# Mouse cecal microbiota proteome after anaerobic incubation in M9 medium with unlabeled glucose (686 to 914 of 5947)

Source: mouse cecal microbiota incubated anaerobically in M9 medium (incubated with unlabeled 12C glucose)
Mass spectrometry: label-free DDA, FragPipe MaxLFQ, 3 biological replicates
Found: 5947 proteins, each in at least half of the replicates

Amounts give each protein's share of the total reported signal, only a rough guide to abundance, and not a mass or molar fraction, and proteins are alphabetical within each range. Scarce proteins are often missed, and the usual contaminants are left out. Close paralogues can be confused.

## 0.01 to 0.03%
MGYG000321841_05498 (O-acetyl-L-homoserine sulfhydrylase); MGYG000321849_03318 (Transaldolase); MGYG000321992_00663 (50S ribosomal protein L21); MGYG000322053_00783 (Putative peroxiredoxin bcp); MGYG000322062_00536 (hypothetical protein); MGYG000322075_02483 (Acryloyl-CoA reductase electron transfer subunit gamma); MGYG000322238_01927 (30S ribosomal protein S9); MGYG000322248_00224 (Proline--tRNA ligase); MGYG000322357_02411 (10 kDa chaperonin); MGYG000322367_00210 (Phosphoglycerate kinase); MGYG000322374_03016 (NADP-specific glutamate dehydrogenase); MGYG000322486_02652 (30S ribosomal protein S3); MGYG000322612_02306 (Glyceraldehyde-3-phosphate dehydrogenase 1); MGYG000322765_00825 (hypothetical protein); MGYG000322877_01248 (30S ribosomal protein S7); MGYG000322912_00040 (Outer membrane protein 40); MGYG000322928_00888 (50S ribosomal protein L2); MGYG000322933_02278 (10 kDa chaperonin); MGYG000322994_00210 (Pyruvate, phosphate dikinase); MGYG000323083_01712 (hypothetical protein).
MGYG000323137_01548 (Multiple sugar-binding periplasmic receptor ChvE); MGYG000323213_01065 (30S ribosomal protein S19); MGYG000323431_00857 (hypothetical protein); MGYG000323516_01068 (50S ribosomal protein L7/L12); MGYG000324226_00079 (hypothetical protein); MGYG000324365_01267 (hypothetical protein); MGYG000324422_00477 (Glutamate synthase); MGYG000324474_01781 (Pyruvate, phosphate dikinase); MGYG000324624_01134 (Elongation factor Tu); MGYG000324885_02503 (DNA-directed RNA polymerase subunit beta); MGYG000324991_01742 (50S ribosomal protein L6); MGYG000325072_02175 (NAD-specific glutamate dehydrogenase); MGYG000325108_01696 (hypothetical protein); MGYG000325250_02109 (Chaperone protein ClpB); MGYG000325507_01001 (50S ribosomal protein L5); MGYG000325518_00414 (Aspartate--tRNA ligase); MGYG000325519_02421 (Caffeyl-CoA reductase-Etf complex subunit CarE); MGYG000325563_00033 (Glyceraldehyde-3-phosphate dehydrogenase A); MGYG000325597_00749; MGYG000325615_01291 (Fumarate reductase flavoprotein subunit).
MGYG000325666_02284 (Malate dehydrogenase); MGYG000325687_00108 (D-galactose-binding periplasmic protein); MGYG000325747_01630 (60 kDa chaperonin); MGYG000325822_01518 (hypothetical protein); MGYG000325853_02410 (50S ribosomal protein L1); MGYG000326778_01668 (hypothetical protein); MGYG000326902_00126 (60 kDa chaperonin); MGYG000327231_01990 (Tryptophan synthase beta chain); MGYG000327243_00394 (S-adenosylmethionine synthase); MGYG000327779_02058 (Phosphoenolpyruvate-protein phosphotransferase); MGYG000328360_00443 (30S ribosomal protein S17); MGYG000328483_01253 (Protein translocase subunit SecD); MGYG000328540_00988 (Phosphoserine aminotransferase); MGYG000328577_00860 (Elongation factor G); MGYG000328674_01774 (30S ribosomal protein S9); MGYG000328745_01036 (Glyceraldehyde-3-phosphate dehydrogenase A); MGYG000328890_03843 (hypothetical protein); MGYG000329930_00790 (hypothetical protein); MGYG000329930_01843 (General stress protein CTC); MGYG000329996_00702 (Acetyl-CoA acetyltransferase).
MGYG000330231_01140 (50S ribosomal protein L15); MGYG000330613_00305 (KHG/KDPG aldolase); MGYG000330715_01277 (Phosphoenolpyruvate carboxykinase (ATP)); MGYG000330875_00661 (Nitric oxide reductase); MGYG000331201_02733 (50S ribosomal protein L17); MGYG000331201_03195 (hypothetical protein); MGYG000331429_00943 (hypothetical protein); MGYG000331866_00560 (Oxalyl-CoA decarboxylase); MGYG000331866_01089 (Glutamate--tRNA ligase); MGYG000331866_01292 (hypothetical protein); MGYG000332296_01554 (UDP-glucose 4-epimerase); MGYG000332383_01676 (putative oxidoreductase); MGYG000332569_01350 (Dipeptidyl-peptidase 5); MGYG000333347_00426 (Lysine--tRNA ligase); MGYG000333842_01122 (30S ribosomal protein S3); MGYG000334054_00733 (30S ribosomal protein S1); MGYG000334220_00617 (hypothetical protein); MGYG000334220_01219 (2-amino-3-ketobutyrate coenzyme A ligase); MGYG000334220_01768 (Na(+)-translocating NADH-quinone reductase subunit C); MGYG000335085_00326 (Transaldolase).
MGYG000335461_00430 (hypothetical protein); MGYG000336093_01077 (Glucose-6-phosphate isomerase B); MGYG000336404_00037 (Pyruvate:ferredoxin oxidoreductase); MGYG000337458_01675 (Translation initiation factor IF-2); MGYG000338074_00036 (50S ribosomal protein L14); MGYG000338608_02696 (Acetyl-CoA acetyltransferase); MGYG000338708_01693 (dTDP-glucose 4,6-dehydratase); MGYG000338871_01424 (UDP-3-O-acyl-N-acetylglucosamine deacetylase); MGYG000339528_01789 (50S ribosomal protein L1); MGYG000339950_01814 (TonB-dependent receptor SusC); MGYG000339950_02247 (Acetolactate synthase large subunit); MGYG000340929_00532 (Phosphoserine aminotransferase); MGYG000341518_00644 (Protein FixB); MGYG000342170_00732 (Phosphoribosylaminoimidazole-succinocarboxamide synthase); MGYG000342353_00039 (hypothetical protein); MGYG000343302_01266 (Superoxide dismutase); MGYG000343346_00503 (Phosphoglycerate kinase); MGYG000343612_01854 (hypothetical protein); MGYG000343908_02048 (hypothetical protein); MGYG000344229_00418 (Elongation factor Ts, mitochondrial).
MGYG000344434_00797 (Caffeyl-CoA reductase-Etf complex subunit CarD); MGYG000344938_00326 (Fructose-bisphosphate aldolase); MGYG000345803_00955 (Histidine biosynthesis bifunctional protein HisIE); MGYG000346396_00434 (hypothetical protein); MGYG000346396_01357 (NADH-quinone oxidoreductase subunit C/D); MGYG000346396_02996 (Elongation factor P); MGYG000346478_02339 (50S ribosomal protein L3); MGYG000346679_00300 (hypothetical protein); MGYG000347109_00645 (Cell shape-determining protein MreB); MGYG000347426_00666 (30S ribosomal protein S20); MGYG000347531_02732 (hypothetical protein); MGYG000348054_02184 (hypothetical protein); MGYG000348802_01847 (Tryptophan synthase beta chain); MGYG000348852_00930 (Propionyl-CoA carboxylase beta chain); MGYG000350222_01977 (Inosine-5'-monophosphate dehydrogenase); MGYG000350259_01647 (DNA-binding protein HU); MGYG000350310_00629 (Fumarate hydratase class I, aerobic); MGYG000351764_02235 (Dihydrolipoyl dehydrogenase); MGYG000352107_00417 (ATP synthase subunit alpha); MGYG000352192_00993 (Vitamin B12 transporter BtuB).
MGYG000352374_00406 (hypothetical protein); MGYG000352451_00493 (Phosphate acetyltransferase); MGYG000352529_00707 (hypothetical protein); MGYG000355100_03431 (hypothetical protein); MGYG000355589_03054 (Phosphoglucomutase); MGYG000357017_01362 (Tryptophan--tRNA ligase); MGYG000357859_00848 (hypothetical protein); MGYG000358165_01043 (Glyceraldehyde-3-phosphate dehydrogenase A); MGYG000359470_00891 (TonB-dependent receptor P26); MGYG000359493_00719 (Flagellin); MGYG000359765_00190 (Acetate kinase); MGYG000360411_00902 (Ribosome-recycling factor); MGYG000361298_00636 (Reverse rubrerythrin-1); MGYG000361306_00553 (Oligosaccharides import ATP-binding protein MsmX); MGYG000364251_00626 (50S ribosomal protein L31); MGYG000364521_00913 (Pyruvate, phosphate dikinase); MGYG000364521_02174 (Calcium-transporting ATPase); MGYG000365101_02080 (Dipeptide-binding protein DppE); MGYG000365571_00212 (50S ribosomal protein L7/L12); MGYG000365983_00749 (Ribose import binding protein RbsB).
MGYG000368006_00585 (Adenylosuccinate lyase); MGYG000368022_01890 (50S ribosomal protein L3); MGYG000368101_01241 (hypothetical protein); MGYG000368306_00481 (50S ribosomal protein L11); MGYG000368631_01337 (Fructose-bisphosphate aldolase); MGYG000368744_00473 (Ribose-phosphate pyrophosphokinase); MGYG000369033_00642 (Aspartate--tRNA ligase); MGYG000369150_01902 (2-succinylbenzoate--CoA ligase); MGYG000369737_00096 (DNA-directed RNA polymerase subunit beta'); MGYG000372422_01644 (Glyceraldehyde-3-phosphate dehydrogenase); MGYG000373160_01463 (hypothetical protein); MGYG000373585_02083 (Glucose-1-phosphate thymidylyltransferase 2); MGYG000373652_01800 (putative FAD-linked oxidoreductase); MGYG000373846_01636 (hypothetical protein); MGYG000375168_01835 (2-oxoglutarate oxidoreductase subunit KorB); MGYG000375512_01298 (Phosphoserine aminotransferase); MGYG000376713_02214 (30S ribosomal protein S8); MGYG000378190_01162 (Acetyl-CoA acetyltransferase); MGYG000378563_00264 (hypothetical protein); MGYG000378709_01245 (50S ribosomal protein L17).
MGYG000380443_02285 (Ribose-5-phosphate isomerase A); MGYG000380445_02789 (hypothetical protein); MGYG000380958_01160 (Acetate kinase); MGYG000381259_01498 (1,4-alpha-glucan branching enzyme GlgB); MGYG000381972_01557 (Acetyl-CoA acetyltransferase); MGYG000381989_00575 (TonB-dependent receptor P3); MGYG000382792_00399 (Phosphoglucomutase); MGYG000383097_00913 (Pyrophosphate--fructose 6-phosphate 1-phosphotransferase); MGYG000383300_00675 (hypothetical protein); MGYG000385461_02879 (Formate--tetrahydrofolate ligase); MGYG000385477_00891 (hypothetical protein); MGYG000387077_00366 (Glucose-1-phosphate adenylyltransferase); MGYG000390475_01883 (hypothetical protein); MGYG000390699_02723 (O-acetylserine sulfhydrylase); MGYG000391207_01371 (Aspartate--ammonia ligase); MGYG000393516_00079 (hypothetical protein); MGYG000394035_01392 (30S ribosomal protein S4); MGYG000394035_02360 (50S ribosomal protein L13); MGYG000394434_02733 (Ketol-acid reductoisomerase (NADP(+))); MGYG000396356_00812 (Phosphoribosylformylglycinamidine synthase).
MGYG000398935_01884 (30S ribosomal protein S4); MGYG000399117_01598 (Cytosol non-specific dipeptidase); MGYG000399117_02246 (Na(+)-translocating NADH-quinone reductase subunit A); MGYG000400066_00120 (Multiple sugar-binding periplasmic receptor ChvE); MGYG000400390_01131 (50S ribosomal protein L27); MGYG000401096_01254 (60 kDa chaperonin); MGYG000401273_01860 (30S ribosomal protein S3); MGYG000401598_00688 (50S ribosomal protein L24); MGYG000402996_02681 (Formate acetyltransferase); MGYG000404268_00573 (Phosphomannomutase/phosphoglucomutase); MGYG000404810_01615 (50S ribosomal protein L7/L12); MGYG000404868_01691 (NAD(P)-specific glutamate dehydrogenase); MGYG000405157_01606 (30S ribosomal protein S7); MGYG000405551_03313 (LL-diaminopimelate aminotransferase); MGYG000406409_00387 (Enolase); MGYG000406829_01644 (hypothetical protein); MGYG000407190_00620 (hypothetical protein); MGYG000407455_01726 (hypothetical protein); MGYG000407805_01217 (hypothetical protein); MGYG000407835_01888 (Glyceraldehyde-3-phosphate dehydrogenase).
MGYG000407898_00927 (Acetyl-CoA acetyltransferase); MGYG000408278_00181 (Elongation factor G); MGYG000408687_03259 (Acryloyl-CoA reductase electron transfer subunit gamma); MGYG000408778_02170 (Fructose-bisphosphate aldolase); MGYG000409021_00491 (Plipastatin synthase subunit A); MGYG000409073_00961 (Peptidyl-prolyl cis-trans isomerase B); MGYG000410375_02242 (Ribosome hibernation promoting factor); MGYG000411869_01357 (Thiol-disulfide oxidoreductase ResA); MGYG000412059_00185 (50S ribosomal protein L1); MGYG000412059_00286 (3-isopropylmalate dehydratase large subunit); MGYG000415380_02998 (hypothetical protein); MGYG000420684_02003 (hypothetical protein); MGYG000422941_01840 (Butyrate kinase 2); MGYG000424602_02015 (Tol-Pal system protein TolR); MGYG000424872_01370 (Elongation factor Ts); MGYG000425146_00044 (hypothetical protein); MGYG000425378_02069 (Glycogen debranching enzyme); MGYG000427044_01487 (hypothetical protein); MGYG000428623_01853 (Glucokinase); MGYG000429752_00654 (hypothetical protein).
MGYG000430084_01229 (hypothetical protein); MGYG000431320_01023 (hypothetical protein); MGYG000433319_00530 (Fructose-bisphosphate aldolase); MGYG000433822_00081 (NADP-reducing hydrogenase subunit HndA); MGYG000434146_01404 (Glycogen biosynthesis protein GlgD); MGYG000434265_01140 (Pyruvate, phosphate dikinase); MGYG000434364_00503 (Pyruvate, phosphate dikinase); MGYG000434364_00727 (Glucose-1-phosphate adenylyltransferase); MGYG000434449_01050 (hypothetical protein).